Title: Protein abundance in PMA-differentiated human THP-1 macrophages 4 h after infection with modified vaccinia Ankara [1-343 of 7208]

Macrophage-like cells were made by treating the human monocytic line THP-1 with PMA and were then infected with modified vaccinia Ankara (MVA) at a high multiplicity. MVA is an attenuated poxvirus used as a vaccine, and it does not complete its replication cycle in human cells. The cells were harvested 4 h after the virus was added.

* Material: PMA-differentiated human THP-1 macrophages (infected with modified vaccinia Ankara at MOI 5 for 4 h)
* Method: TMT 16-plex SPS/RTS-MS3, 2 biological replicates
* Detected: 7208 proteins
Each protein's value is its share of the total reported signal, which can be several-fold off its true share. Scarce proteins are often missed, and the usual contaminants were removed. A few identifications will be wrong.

gene	description	matched_species	abundance (ppm)
AHNAK	Neuroblast differentiation-associated protein AHNAK	Homo sapiens	5300
CAP1	Adenylyl cyclase-associated protein 1	Homo sapiens	3600
ENO1	Alpha-enolase	Homo sapiens	2800
MYH9	Myosin-9	Homo sapiens	2600
DYNC1H1	Cytoplasmic dynein 1 heavy chain 1	Homo sapiens	2300
TLN1	Talin-1	Homo sapiens	2200
EEF2	Elongation factor 2	Homo sapiens	2200
PRKDC	DNA-dependent protein kinase catalytic subunit	Homo sapiens	2100
HSP90B1	Endoplasmin	Homo sapiens	2000
PLEC	Plectin	Homo sapiens	2000
HSPA8	Heat shock cognate 71 kDa protein	Homo sapiens	1900
HSP90AA1	Heat shock protein HSP 90-alpha	Homo sapiens	1800
LMNA	Prelamin-A/C	Homo sapiens	1800
HSPD1	60 kDa heat shock protein, mitochondrial	Homo sapiens	1800
CLTC	Clathrin heavy chain 1	Homo sapiens	1700
ACAM3000_MVA_121	Major core protein 4a precursor	Vaccinia virus	1700
RPO132	DNA-directed RNA polymerase 133 kDa polypeptide	Vaccinia virus	1700
IQGAP1	Ras GTPase-activating-like protein IQGAP1	Homo sapiens	1700
HSPA5	Endoplasmic reticulum chaperone BiP	Homo sapiens	1700
VIM	Vimentin	Homo sapiens	1600
P4HB	Protein disulfide-isomerase	Homo sapiens	1500
CALR	Calreticulin	Homo sapiens	1500
NCL	Nucleolin	Homo sapiens	1500
H4C1	Histone H4	Homo sapiens	1400
MACF1	Microtubule-actin cross-linking factor 1, isoforms 1/2/3/4/5	Homo sapiens	1400
VCL	Vinculin	Homo sapiens	1400
OPG105	DNA-directed RNA polymerase 147 kDa polypeptide	Vaccinia virus	1400
FASN	Fatty acid synthase	Homo sapiens	1400
PKM	Pyruvate kinase PKM	Homo sapiens	1300
EPRS1	Bifunctional glutamate/proline--tRNA ligase	Homo sapiens	1300
PARP1	Poly [ADP-ribose] polymerase 1	Homo sapiens	1300
CCT8	T-complex protein 1 subunit theta	Homo sapiens	1300
ACLY	ATP-citrate synthase	Homo sapiens	1300
LCP1	Plastin-2	Homo sapiens	1300
ACTN1	Alpha-actinin-1	Homo sapiens	1300
HSP90AB1	Heat shock protein HSP 90-beta	Homo sapiens	1300
GAPDH	Glyceraldehyde-3-phosphate dehydrogenase	Homo sapiens	1200
ANXA6	Annexin A6	Homo sapiens	1200
ACTA2	Actin, aortic smooth muscle	Homo sapiens	1200
COPA	Coatomer subunit alpha	Homo sapiens	1200
LRPPRC	Leucine-rich PPR motif-containing protein, mitochondrial	Homo sapiens	1200
HNRNPU	Heterogeneous nuclear ribonucleoprotein U	Homo sapiens	1200
HSPH1	Heat shock protein 105 kDa	Homo sapiens	1200
GSN	Gelsolin	Homo sapiens	1200
HSPA4	Heat shock 70 kDa protein 4	Homo sapiens	1200
XRCC6	X-ray repair cross-complementing protein 6	Homo sapiens	1200
DOCK10	Dedicator of cytokinesis protein 10	Homo sapiens	1200
PGK1	Phosphoglycerate kinase 1	Homo sapiens	1100
GCN1	Stalled ribosome sensor GCN1	Homo sapiens	1100
TALDO1	Transaldolase	Homo sapiens	1100
STIP1	Stress-induced-phosphoprotein 1	Homo sapiens	1100
PABPC4	Polyadenylate-binding protein 4	Homo sapiens	1100
VCP	Transitional endoplasmic reticulum ATPase	Homo sapiens	1100
ANXA5	Annexin A5	Homo sapiens	1000
SNRNP200	U5 small nuclear ribonucleoprotein 200 kDa helicase	Homo sapiens	1000
CCT4	T-complex protein 1 subunit delta	Homo sapiens	1000
MVA095	Late gene transcription factor VLTF-4	Vaccinia virus	1000
UBR4	E3 ubiquitin-protein ligase UBR4	Homo sapiens	1000
OPG077	Telomere-binding protein OPG077	Vaccinia virus	1000
TKT	Transketolase	Homo sapiens	1000
ITGB2	Integrin beta-2	Homo sapiens	1000
XRCC5	X-ray repair cross-complementing protein 5	Homo sapiens	990
LMNB1	Lamin-B1	Homo sapiens	990
CANX	Calnexin	Homo sapiens	990
HSPA9	Stress-70 protein, mitochondrial	Homo sapiens	980
MYO1E	Unconventional myosin-Ie	Homo sapiens	980
PDIA4	Protein disulfide-isomerase A4	Homo sapiens	970
CFL1	Cofilin-1	Homo sapiens	970
VARS1	Valine--tRNA ligase	Homo sapiens	960
RANBP2	E3 SUMO-protein ligase RanBP2	Homo sapiens	960
PDIA3	Protein disulfide-isomerase A3	Homo sapiens	960
HADHA	Trifunctional enzyme subunit alpha, mitochondrial	Homo sapiens	960
CORO1A	Coronin-1A	Homo sapiens	950
ARPC2	Actin-related protein 2/3 complex subunit 2	Homo sapiens	950
PYGL	Glycogen phosphorylase, liver form	Homo sapiens	950
TUBA1A	Tubulin alpha-1A chain	Homo sapiens	940
UBA1	Ubiquitin-like modifier-activating enzyme 1	Homo sapiens	930
TUFM	Elongation factor Tu, mitochondrial	Homo sapiens	930
OPG113	mRNA-capping enzyme catalytic subunit	Vaccinia virus	920
DHX9	ATP-dependent RNA helicase A	Homo sapiens	910
CCT5	T-complex protein 1 subunit epsilon	Homo sapiens	910
ANPEP	Aminopeptidase N	Homo sapiens	910
ATP5F1A	ATP synthase F(1) complex subunit alpha, mitochondrial	Homo sapiens	900
WDR1	WD repeat-containing protein 1	Homo sapiens	900
OPG071	DNA polymerase	Vaccinia virus	880
PA2G4	Proliferation-associated protein 2G4	Homo sapiens	880
LDHA	L-lactate dehydrogenase A chain	Homo sapiens	880
LGALS1	Galectin-1	Homo sapiens	880
PGD	6-phosphogluconate dehydrogenase, decarboxylating	Homo sapiens	880
LARS1	Leucine--tRNA ligase, cytoplasmic	Homo sapiens	880
EEF1A1	Elongation factor 1-alpha 1	Homo sapiens	870
DIAPH1	Protein diaphanous homolog 1	Homo sapiens	870
DDX21	Nucleolar RNA helicase 2	Homo sapiens	870
TLN2	Talin-2	Homo sapiens	870
IDH2	Isocitrate dehydrogenase [NADP], mitochondrial	Homo sapiens	860
COPG1	Coatomer subunit gamma-1	Homo sapiens	850
RPL7A	Large ribosomal subunit protein eL8	Homo sapiens	850
HYOU1	Hypoxia up-regulated protein 1	Homo sapiens	850
PFN1	Profilin-1	Homo sapiens	840
MSN	Moesin	Homo sapiens	840
LDHB	L-lactate dehydrogenase B chain	Homo sapiens	840
UTRN	Utrophin	Homo sapiens	830
AARS1	Alanine--tRNA ligase, cytoplasmic	Homo sapiens	830
TPR	Nucleoprotein TPR	Homo sapiens	830
DDB1	DNA damage-binding protein 1	Homo sapiens	830
MVA050	Double-stranded RNA binding protein	Vaccinia virus	830
GPI	Glucose-6-phosphate isomerase	Homo sapiens	820
ALDOA	Fructose-bisphosphate aldolase A	Homo sapiens	820
PPIA	Peptidyl-prolyl cis-trans isomerase A	Homo sapiens	820
CAT	Catalase	Homo sapiens	820
CCT7	T-complex protein 1 subunit eta	Homo sapiens	820
RPS3	Small ribosomal subunit protein uS3	Homo sapiens	810
TCP1	T-complex protein 1 subunit alpha	Homo sapiens	810
NSF	Vesicle-fusing ATPase	Homo sapiens	810
RDX	Radixin	Homo sapiens	810
CA2	Carbonic anhydrase 2	Homo sapiens	810
CCT3	T-complex protein 1 subunit gamma	Homo sapiens	810
HNRNPM	Heterogeneous nuclear ribonucleoprotein M	Homo sapiens	800
RPN1	Dolichyl-diphosphooligosaccharide--protein glycosyltransferase subunit 1	Homo sapiens	800
EEF1A2	Elongation factor 1-alpha 2	Homo sapiens	800
VPS13C	Intermembrane lipid transfer protein VPS13C	Homo sapiens	790
MTHFD1	C-1-tetrahydrofolate synthase, cytoplasmic	Homo sapiens	790
GLUD1	Glutamate dehydrogenase 1, mitochondrial	Homo sapiens	790
OPG187	B1 kinase	Vaccinia virus	780
EIF3A	Eukaryotic translation initiation factor 3 subunit A	Homo sapiens	780
LONP1	Lon protease homolog, mitochondrial	Homo sapiens	780
HNRNPR	Heterogeneous nuclear ribonucleoprotein R	Homo sapiens	770
KPNB1	Importin subunit beta-1	Homo sapiens	770
TPP2	Tripeptidyl-peptidase 2	Homo sapiens	770
YWHAZ	14-3-3 protein zeta/delta	Homo sapiens	770
MVA159	Putative 27.6k protein	Vaccinia virus	760
ACAM3000_MVA_176	Soluble interferon-gamma receptor-like	Vaccinia virus	760
GOLGB1	Golgin subfamily B member 1	Homo sapiens	760
PRPF8	Pre-mRNA-processing-splicing factor 8	Homo sapiens	760
SQOR	Sulfide:quinone oxidoreductase, mitochondrial	Homo sapiens	760
MYOF	Myoferlin	Homo sapiens	750
CLIC1	Chloride intracellular channel protein 1	Homo sapiens	750
RPL4	Large ribosomal subunit protein uL4	Homo sapiens	750
SF3A1	Splicing factor 3A subunit 1	Homo sapiens	750
PPIB	Peptidyl-prolyl cis-trans isomerase B	Homo sapiens	740
RPS16	Small ribosomal subunit protein uS9	Homo sapiens	740
MVA064	30k DNA binding phosphoprotein	Vaccinia virus	740
ATP5F1B	ATP synthase F(1) complex subunit beta, mitochondrial	Homo sapiens	740
FMNL1	Formin-like protein 1	Homo sapiens	740
DNAJC13	DnaJ homolog subfamily C member 13	Homo sapiens	740
EIF4G2	Eukaryotic translation initiation factor 4 gamma 2	Homo sapiens	730
PSMD2	26S proteasome non-ATPase regulatory subunit 2	Homo sapiens	730
EIF3B	Eukaryotic translation initiation factor 3 subunit B	Homo sapiens	720
SND1	Staphylococcal nuclease domain-containing protein 1	Homo sapiens	720
MVP	Major vault protein	Homo sapiens	720
NPEPPS	Puromycin-sensitive aminopeptidase	Homo sapiens	710
USP7	Ubiquitin carboxyl-terminal hydrolase 7	Homo sapiens	710
TOP2B	DNA topoisomerase 2-beta	Homo sapiens	700
COPB1	Coatomer subunit beta	Homo sapiens	700
EEF1G	Elongation factor 1-gamma	Homo sapiens	700
RARS1	Arginine--tRNA ligase, cytoplasmic	Homo sapiens	700
DDX5	Probable ATP-dependent RNA helicase DDX5	Homo sapiens	700
RPS2	Small ribosomal subunit protein uS5	Homo sapiens	690
CES1	Liver carboxylesterase 1	Homo sapiens	690
YARS1	Tyrosine--tRNA ligase, cytoplasmic	Homo sapiens	690
HSPB1	Heat shock protein beta-1	Homo sapiens	690
TARS1	Threonine--tRNA ligase 1, cytoplasmic	Homo sapiens	690
MDH2	Malate dehydrogenase, mitochondrial	Homo sapiens	690
HNRNPK	Heterogeneous nuclear ribonucleoprotein K	Homo sapiens	690
NNT	NAD(P) transhydrogenase, mitochondrial	Homo sapiens	690
ANXA1	Annexin A1	Homo sapiens	690
CAND1	Cullin-associated NEDD8-dissociated protein 1	Homo sapiens	680
KTN1	Kinectin	Homo sapiens	680
IMMT	MICOS complex subunit MIC60	Homo sapiens	680
DECR1	2,4-dienoyl-CoA reductase [(3E)-enoyl-CoA-producing], mitochondrial	Homo sapiens	680
PRDX1	Peroxiredoxin-1	Homo sapiens	680
HADHB	Trifunctional enzyme subunit beta, mitochondrial	Homo sapiens	680
EIF4G1	Eukaryotic translation initiation factor 4 gamma 1	Homo sapiens	670
SAMHD1	Deoxynucleoside triphosphate triphosphohydrolase SAMHD1	Homo sapiens	670
ACTN4	Alpha-actinin-4	Homo sapiens	670
CCT6A	T-complex protein 1 subunit zeta	Homo sapiens	660
OLA1	Obg-like ATPase 1	Homo sapiens	660
HNRNPA2B1	Heterogeneous nuclear ribonucleoproteins A2/B1	Homo sapiens	660
YWHAE	14-3-3 protein epsilon	Homo sapiens	660
WDFY4	WD repeat- and FYVE domain-containing protein 4	Homo sapiens	660
ACTR3	Actin-related protein 3	Homo sapiens	650
TRIM28	Transcription intermediary factor 1-beta	Homo sapiens	650
NSUN2	RNA cytosine C(5)-methyltransferase NSUN2	Homo sapiens	650
STK10	Serine/threonine-protein kinase 10	Homo sapiens	650
TOP1	DNA topoisomerase 1	Homo sapiens	650
TNS3	Tensin-3	Homo sapiens	650
AP1G1	AP-1 complex subunit gamma-1	Homo sapiens	650
ACTG1	Actin, cytoplasmic 2	Homo sapiens	650
EEF1D	Elongation factor 1-delta	Homo sapiens	640
HDLBP	Vigilin	Homo sapiens	640
AHCY	Adenosylhomocysteinase	Homo sapiens	640
RACK1	Small ribosomal subunit protein RACK1	Homo sapiens	640
CTPS1	CTP synthase 1	Homo sapiens	640
TUBB3	Tubulin beta-3 chain	Homo sapiens	640
USO1	General vesicular transport factor p115	Homo sapiens	640
FERMT3	Fermitin family homolog 3	Homo sapiens	640
IMPDH2	Inosine-5'-monophosphate dehydrogenase 2	Homo sapiens	630
FARSB	Phenylalanine--tRNA ligase beta subunit	Homo sapiens	630
SPTAN1	Spectrin alpha chain, non-erythrocytic 1	Homo sapiens	630
UBA6	Ubiquitin-like modifier-activating enzyme 6	Homo sapiens	630
ERP29	Endoplasmic reticulum resident protein 29	Homo sapiens	630
SUPT16H	FACT complex subunit SPT16	Homo sapiens	630
TPI1	Triosephosphate isomerase	Homo sapiens	630
FSCN1	Fascin	Homo sapiens	630
ITGB1	Integrin beta-1	Homo sapiens	630
PLCG2	1-phosphatidylinositol 4,5-bisphosphate phosphodiesterase gamma-2	Homo sapiens	630
TAGLN2	Transgelin-2	Homo sapiens	620
DOCK2	Dedicator of cytokinesis protein 2	Homo sapiens	620
ANXA11	Annexin A11	Homo sapiens	620
INPP5D	Phosphatidylinositol 3,4,5-trisphosphate 5-phosphatase 1	Homo sapiens	620
ASCC3	Activating signal cointegrator 1 complex subunit 3	Homo sapiens	620
PSMD11	26S proteasome non-ATPase regulatory subunit 11	Homo sapiens	620
ECPAS	Proteasome adapter and scaffold protein ECM29	Homo sapiens	620
MYCBP2	E3 ubiquitin-protein ligase MYCBP2	Homo sapiens	620
RPLP0	Large ribosomal subunit protein uL10	Homo sapiens	610
G6PD	Glucose-6-phosphate 1-dehydrogenase	Homo sapiens	610
TRIP11	Thyroid receptor-interacting protein 11	Homo sapiens	610
RO60	RNA-binding protein RO60	Homo sapiens	610
PDCD11	Protein RRP5 homolog	Homo sapiens	610
HNRNPD	Heterogeneous nuclear ribonucleoprotein D0	Homo sapiens	610
NME2	Nucleoside diphosphate kinase B	Homo sapiens	600
RPL23	Large ribosomal subunit protein uL14	Homo sapiens	600
SLC25A24	Mitochondrial adenyl nucleotide antiporter SLC25A24	Homo sapiens	600
SEC63	Translocation protein SEC63 homolog	Homo sapiens	600
CS	Citrate synthase, mitochondrial	Homo sapiens	600
ATP5F1C	ATP synthase F(1) complex subunit gamma, mitochondrial	Homo sapiens	600
MDH1	Malate dehydrogenase, cytoplasmic	Homo sapiens	600
DDX39B	Spliceosome RNA helicase DDX39B	Homo sapiens	590
ARCN1	Coatomer subunit delta	Homo sapiens	590
DDX17	Probable ATP-dependent RNA helicase DDX17	Homo sapiens	590
RNH1	Ribonuclease inhibitor	Homo sapiens	590
RPSA	Small ribosomal subunit protein uS2	Homo sapiens	590
AHNAK2	Protein AHNAK2	Homo sapiens	590
NONO	Non-POU domain-containing octamer-binding protein	Homo sapiens	590
UPF1	Regulator of nonsense transcripts 1	Homo sapiens	590
GANAB	Neutral alpha-glucosidase AB	Homo sapiens	590
RPS9	Small ribosomal subunit protein uS4	Homo sapiens	590
PSMC6	26S proteasome regulatory subunit 10B	Homo sapiens	590
SMC2	Structural maintenance of chromosomes protein 2	Homo sapiens	590
H2BC18	Histone H2B type 2-F	Homo sapiens	590
EIF5B	Eukaryotic translation initiation factor 5B	Homo sapiens	580
CNOT1	CCR4-NOT transcription complex subunit 1	Homo sapiens	580
ACTR2	Actin-related protein 2	Homo sapiens	580
AP3B1	AP-3 complex subunit beta-1	Homo sapiens	580
VDAC1	Non-selective voltage-gated ion channel VDAC1	Homo sapiens	580
FLII	Protein flightless-1 homolog	Homo sapiens	580
NASP	Nuclear autoantigenic sperm protein	Homo sapiens	580
GCC2	GRIP and coiled-coil domain-containing protein 2	Homo sapiens	580
DOCK5	Dedicator of cytokinesis protein 5	Homo sapiens	580
GLO1	Lactoylglutathione lyase	Homo sapiens	580
SF3B1	Splicing factor 3B subunit 1	Homo sapiens	580
ETF1	Eukaryotic peptide chain release factor subunit 1	Homo sapiens	580
PDIA6	Protein disulfide-isomerase A6	Homo sapiens	570
MVA115	39kDa core protein	Vaccinia virus	570
UGGT1	UDP-glucose:glycoprotein glucosyltransferase 1	Homo sapiens	570
FLNB	Filamin-B	Homo sapiens	570
FABP5	Fatty acid-binding protein 5	Homo sapiens	570
AP3D1	AP-3 complex subunit delta-1	Homo sapiens	560
CEP170	Centrosomal protein of 170 kDa	Homo sapiens	560
MVA102	Primase D5	Vaccinia virus	560
SRP54	Signal recognition particle subunit SRP54	Homo sapiens	560
LYST	Lysosomal-trafficking regulator	Homo sapiens	560
DDX1	ATP-dependent RNA helicase DDX1	Homo sapiens	560
PGAM1	Phosphoglycerate mutase 1	Homo sapiens	560
ZYX	Zyxin	Homo sapiens	560
NPM1	Nucleophosmin	Homo sapiens	560
GART	Trifunctional purine biosynthetic protein adenosine-3	Homo sapiens	550
RNF213	E3 ubiquitin-protein ligase RNF213	Homo sapiens	550
PTK2B	Protein-tyrosine kinase 2-beta	Homo sapiens	550
SKIC3	Superkiller complex protein 3	Homo sapiens	550
HNRNPL	Heterogeneous nuclear ribonucleoprotein L	Homo sapiens	550
EIF4A3	Eukaryotic initiation factor 4A-III	Homo sapiens	550
HSPE1	10 kDa heat shock protein, mitochondrial	Homo sapiens	550
ST13	Hsc70-interacting protein	Homo sapiens	550
PFKP	ATP-dependent 6-phosphofructokinase, platelet type	Homo sapiens	550
FH	Fumarate hydratase, mitochondrial	Homo sapiens	550
CAPG	Macrophage-capping protein	Homo sapiens	550
MACROH2A1	Core histone macro-H2A.1	Homo sapiens	540
PGM2	Phosphopentomutase	Homo sapiens	540
PTPRC	Receptor-type tyrosine-protein phosphatase C	Homo sapiens	540
GARS1	Glycine--tRNA ligase	Homo sapiens	540
KIF5B	Kinesin-1 heavy chain	Homo sapiens	540
DARS1	Aspartate--tRNA ligase, cytoplasmic	Homo sapiens	540
PREP	Prolyl endopeptidase	Homo sapiens	540
RUVBL1	RuvB-like 1	Homo sapiens	540
PCM1	Pericentriolar material 1 protein	Homo sapiens	540
RPS3A	Small ribosomal subunit protein eS1	Homo sapiens	540
PSMD1	26S proteasome non-ATPase regulatory subunit 1	Homo sapiens	540
ACADVL	Very long-chain specific acyl-CoA dehydrogenase, mitochondrial	Homo sapiens	540
SPTBN1	Spectrin beta chain, non-erythrocytic 1	Homo sapiens	530
MAP4	Microtubule-associated protein 4	Homo sapiens	530
HCFC1	Host cell factor 1	Homo sapiens	530
AP2B1	AP-2 complex subunit beta	Homo sapiens	530
RPS12	Small ribosomal subunit protein eS12	Homo sapiens	530
LTA4H	Leukotriene A-4 hydrolase	Homo sapiens	530
HSD17B4	Peroxisomal multifunctional enzyme type 2	Homo sapiens	530
EEA1	Early endosome antigen 1	Homo sapiens	530
DDX3X	ATP-dependent RNA helicase DDX3X	Homo sapiens	530
PSME1	Proteasome activator complex subunit 1	Homo sapiens	530
GDI1	Rab GDP dissociation inhibitor alpha	Homo sapiens	530
MICAL1	[F-actin]-monooxygenase MICAL1	Homo sapiens	530
UBA2	SUMO-activating enzyme subunit 2	Homo sapiens	520
PLS3	Plastin-3	Homo sapiens	520
USP9X	Ubiquitin carboxyl-terminal hydrolase 9X	Homo sapiens	520
HMGCS1	Hydroxymethylglutaryl-CoA synthase, cytoplasmic	Homo sapiens	520
RPL23A	Large ribosomal subunit protein uL23	Homo sapiens	520
ADAR	Double-stranded RNA-specific adenosine deaminase	Homo sapiens	520
PRMT1	Protein arginine N-methyltransferase 1	Homo sapiens	520
XPO1	Exportin-1	Homo sapiens	520
RNPEP	Aminopeptidase B	Homo sapiens	520
VAV3	Guanine nucleotide exchange factor VAV3	Homo sapiens	520
KHSRP	Far upstream element-binding protein 2	Homo sapiens	520
IGF2R	Cation-independent mannose-6-phosphate receptor	Homo sapiens	520
SCP2	Sterol carrier protein 2	Homo sapiens	520
TFRC	Transferrin receptor protein 1	Homo sapiens	520
MVA083	25 kDa major core protein	Vaccinia virus	520
SYNCRIP	Heterogeneous nuclear ribonucleoprotein Q	Homo sapiens	520
EIF4A1	Eukaryotic initiation factor 4A-I	Homo sapiens	510
PPIF	Peptidyl-prolyl cis-trans isomerase F, mitochondrial	Homo sapiens	510
CSE1L	Exportin-2	Homo sapiens	510
ILF3	Interleukin enhancer-binding factor 3	Homo sapiens	510
MYH10	Myosin-10	Homo sapiens	510
TOMM70	Mitochondrial import receptor subunit TOM70	Homo sapiens	510
ATIC	Bifunctional purine biosynthesis protein ATIC	Homo sapiens	510
DDX60L	Probable ATP-dependent RNA helicase DDX60-like	Homo sapiens	510
GTF2I	General transcription factor II-I	Homo sapiens	510
PDCD6IP	Programmed cell death 6-interacting protein	Homo sapiens	510
AP2M1	AP-2 complex subunit mu	Homo sapiens	510
IQGAP2	Ras GTPase-activating-like protein IQGAP2	Homo sapiens	500
STXBP3	Syntaxin-binding protein 3	Homo sapiens	500
GFPT1	Glutamine--fructose-6-phosphate aminotransferase [isomerizing] 1	Homo sapiens	500
SF3B3	Splicing factor 3B subunit 3	Homo sapiens	500
OPG080	Ribonucleoside-diphosphate reductase large subunit	Vaccinia virus	500
AP2A1	AP-2 complex subunit alpha-1	Homo sapiens	500
PLXNB2	Plexin-B2	Homo sapiens	500
PSMC2	26S proteasome regulatory subunit 7	Homo sapiens	500
RANGAP1	Ran GTPase-activating protein 1	Homo sapiens	500
SSB	Lupus La protein	Homo sapiens	500
LARP1	La-related protein 1	Homo sapiens	500
CAD	Multifunctional protein CAD	Homo sapiens	500
PSMA1	Proteasome subunit alpha type-1	Homo sapiens	500
NAT10	RNA cytidine acetyltransferase	Homo sapiens	500
EIF5	Eukaryotic translation initiation factor 5	Homo sapiens	500

Host cytoskeletal proteins, chaperones and metabolic enzymes still dominate, but viral proteins already rank among the most abundant. These include the major core protein 4a precursor and the 133 kDa and 147 kDa subunits of the viral DNA-directed RNA polymerase, which are carried in the virion.